Title: PF3D7_0310900 Uncharacterized protein, Plasmodium falciparum

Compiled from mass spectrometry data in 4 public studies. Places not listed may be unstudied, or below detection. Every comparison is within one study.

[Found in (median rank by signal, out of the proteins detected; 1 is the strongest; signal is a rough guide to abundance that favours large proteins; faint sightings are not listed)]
- asexual blood stage (Plasmodium falciparum with Homo sapiens) — rank 1500 of 5900 (1 study)
- gametocytes — rank 1800 of 4300 (1 study)
- cultured cells — rank 2200 of 3900 (2 studies, 2100 to 2400)

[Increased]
- GD1 knockout vs wild type, day 5, in Plasmodium falciparum gametocytes in cultured human red blood cells: 1.7× (n=5)

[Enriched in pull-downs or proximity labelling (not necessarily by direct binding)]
- rapalog-induced miniTurbo recruitment to PfVAP vs no rapalog, in streptavidin pull-downs from Plasmodium falciparum 3D7 blood-stage parasites expressing 2xFKBP-PfVAP and FRB-miniTurbo: 2× (n=3)